# AHRR (Aryl hydrocarbon receptor repressor) in Homo sapiens

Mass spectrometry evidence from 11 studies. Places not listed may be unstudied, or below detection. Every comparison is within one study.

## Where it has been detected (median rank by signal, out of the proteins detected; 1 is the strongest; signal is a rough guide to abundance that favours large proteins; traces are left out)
* MD55A3 cells  no. 3300 of 7700 (1 study)
* CD4+ T cells  no. 3700 of 7700 (1 study)
* skeletal muscle  no. 3300 of 5100 (1 study)
* KBM-7 cells  no. 4500 of 7500 (1 study)
* JJN-3 cells  no. 5000 of 8400 (1 study)

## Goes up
* immortalized human KM155C25 skeletal muscle satellite cells | differentiation day 1 (24 h) vs proliferating myoblasts (day -1) | 1.7x (n=3)
* immortalized human KM155C25 skeletal muscle satellite cells | differentiation day 2 (48 h) vs proliferating myoblasts (day -1) | 1.5x (n=3)

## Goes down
* human HFFF-TERT fibroblasts | vaccinia virus 18 h vs 18 h mock | 2.1x (n=3)
* proliferative early-passage human IMR90 lung fibroblasts | DMAG-17 (3 days) vs untreated | quantified only in untreated (n=3)
* human induced pluripotent stem cells 201B7 vs human dermal fibroblasts HDF1388 in culture | iPSC 201B7 vs parental dermal fibroblasts | quantified only in Fibroblasts (n=3)
* human PANC-1 pancreatic carcinoma cells | vvDD-IL15 vaccinia virus infection vs mock | 1.3x (n=4)

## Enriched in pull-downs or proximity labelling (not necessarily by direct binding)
* RNA pull-downs from nuclear extract of human cultured cells | modified AMANZI A RNA pull-down vs sense control RNA pull-down | 2.6x (n=3)
* RNA pull-downs from nuclear extract of human cultured cells | unmodified AMANZI A RNA pull-down vs sense control RNA pull-down | 2.2x (n=3)